## Polar metabolites in human MCF7 breast cancer cells treated with the FASN inhibitor GSK2194069 (negative-ion targeted LC-MS)

MCF7 is an oestrogen receptor-positive breast cancer cell line. The cells were kept in RPMI-1640 with dialyzed serum and given 1 µM GSK2194069 for 24 h to inhibit fatty acid synthase (FASN), which converts acetyl-CoA and malonyl-CoA into palmitate. Methanol extracts were measured by targeted HILIC-MS/MS in negative ion mode.

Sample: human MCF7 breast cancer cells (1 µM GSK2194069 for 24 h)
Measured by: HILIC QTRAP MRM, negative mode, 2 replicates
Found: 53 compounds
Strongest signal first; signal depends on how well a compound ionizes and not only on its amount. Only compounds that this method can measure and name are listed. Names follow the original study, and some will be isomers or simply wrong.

Taurine; Glutamic acid; Citric acid; Malic acid; Arginine; 2-Oxoglutaric acid; NAD+; Aspartic acid; Asparagine; Mannose; Alanine; Glucose; Glycerol 2-phosphate; Phenylalanine; Palmitic acid; Pyroglutamic acid; Citraconic acid; Fumaric acid; Succinic acid; Lactic acid; Palmitoleic acid; Acetyl-CoA; Glucose 6-phosphate.
NADH; myo-Inositol; Coenzyme A; Pyruvic acid; Malonyl-CoA; FAD; Cystine; Xanthine; GSSG; NADPH; Myristic acid; Stearic acid; Xanthosine; Ascorbic acid; Citrulline; Uridine; Folic acid; Oleoyl-CoA; O-Phosphoserine; Phosphoserine; Butyryl-CoA; Oxaloacetic acid; Succinyl-CoA.
Formyl-CoA; 2-Hydroxybutyric acid; Propionyl-CoA; Octanoyl-CoA; Palmitoleoyl-CoA; HMG-CoA; Myristoyl-CoA.

Taurine, glutamate and citrate give similar high signals, followed by malate, so TCA-cycle acids are prominent alongside amino acids. Acetyl-CoA and free coenzyme A are the strongest CoA species. Detector response differs between compounds, so cross-compound ranks are approximate.